Traf4 (TNF receptor-associated factor 4), Mus musculus [Q61382]

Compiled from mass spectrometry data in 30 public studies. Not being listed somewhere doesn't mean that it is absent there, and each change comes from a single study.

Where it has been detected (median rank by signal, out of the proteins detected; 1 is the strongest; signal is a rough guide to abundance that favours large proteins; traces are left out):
small intestine — rank 970 of 6900 (1 study)
colon epithelium (Mus musculus with Citrobacter rodentium) — rank 2800 of 6300 (1 study)
iKras PDAC cells — rank 2600 of 5100 (1 study)
B cells — rank 3800 of 7500 (1 study)
colon epithelial cells — rank 3800 of 7300 (2 studies, 3600 to 3900)
spinal cord stem cell cultures — rank 3200 of 4900 (1 study)
Paneth cells (Mus musculus with Salmonella enterica) — rank 3100 of 4600 (1 study)
CD8+ T cells — rank 4000 of 7300 (2 studies, 3700 to 4300)
embryonic stem cells — rank 4000 of 7200 (4 studies, 1400 to 4500)
pancreatic cancer cells — rank 4300 of 7100 (1 study)
intestinal epithelial cells — rank 4400 of 7300 (1 study)
hepatoma cells — rank 5000 of 8600 (1 study)
embryo head — rank 4900 of 7400 (1 study)
colon — rank 5700 of 9400 (2 studies, 5200 to 6300)

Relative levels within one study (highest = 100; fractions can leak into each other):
morula 100, late 2-cell embryo 78, 4-cell embryo 71, late 1-cell embryo 65, down to MII oocytes 64

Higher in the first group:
LPS + IL-4 stimulation vs naive [primary B cells from mouse lymph nodes, activated in culture]: 4.4× (n=3)
LPS and IL-4 (24 h) vs naive [CD19+ B cells sorted from lymph nodes of adult C57BL/6 mice]: 2.5× (n=3)
TLR9 ligand added vs none, in wild-type B cells stimulated with anti-IgM and anti-CD40 [splenic CD23+ B cells from mice, purified and stimulated in vitro]: 2× (n=4)
TLR9 ligand added vs none, in Rock1 knockout B cells stimulated with anti-IgM and anti-CD40 [splenic CD23+ B cells from mice, purified and stimulated in vitro]: 2× (n=4)
anti-CD40 + IL-4 (40 h) vs naive [B cells purified from lymph nodes of adult C57BL/6 mice]: 4.1× (n=3)
anti-IgM + anti-CD40 (40 h) vs naive [B cells purified from lymph nodes of adult C57BL/6 mice]: 3× (n=3)
anti-IgM + anti-CD40 + IL-4 (40 h) vs naive [B cells purified from lymph nodes of adult C57BL/6 mice]: 4.6× (n=3)
anti-IgM + IL-4 (40 h) vs naive [B cells purified from lymph nodes of adult C57BL/6 mice]: 6.1× (n=3)
CD3/CD28 activation for 24 h vs non-stimulated, empty vector [primary CD4+ T cells from mice transduced with an empty vector]: 2.1× (n=4)
CD3/CD28 activation for 48 h vs non-stimulated, empty vector [primary CD4+ T cells from mice transduced with an empty vector]: 2.7× (n=4)
CD3/CD28 stimulation for 48 h vs not stimulated, Foxk1 knockout [CD8+ T cells from wild-type mice]: 2× (n=4)
CYLD-deficient vs wild-type, day 4 of reprogramming [mouse embryonic fibroblasts and early iPSC colonies during reprogramming with Yamanaka factors]: 2.2× (n=3)

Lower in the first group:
PD184352 (2 uM) vs no inhibitor, both GP33-stimulated for 24 h [CD8 T cells sorted from lymph nodes of P14 TCR-transgenic mice after in vitro peptide stimulation]: 1.9× (n=3)
48 h vs 0 h [mouse embryonic stem cell-derived gastruloids]: 2.3× (n=3)
72 h vs 0 h [mouse embryonic stem cell-derived gastruloids]: 2× (n=3)
96 h vs 0 h [mouse embryonic stem cell-derived gastruloids]: 2.1× (n=3)
120 h vs 0 h [mouse embryonic stem cell-derived gastruloids]: 2.2× (n=3)
ethanol vs untreated, in Bbs4 knockout cells [mouse kidney medullary (KM) cells]: quantified only in Bbs4 KO untreated (n=3)

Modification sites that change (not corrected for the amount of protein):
S426 phosphorylation (Q61382): antimycin A vs untreated, both insulin-stimulated [mouse 3T3-L1 adipocytes differentiated in culture]: 1.6× lower (n=4)
S426 phosphorylation (Q61382): etoposide (0.5 µM, 4 h) vs untreated [mouse embryonic stem cells grown in SILAC medium]: 1.8× higher (n=2)
Y166 phosphotyrosine (Q61382): Fgfr2 lacking exon 18 vs full-length Fgfr2 [mouse NMuMG mammary epithelial cells stably expressing the indicated construct]: 3.2× lower (n=3)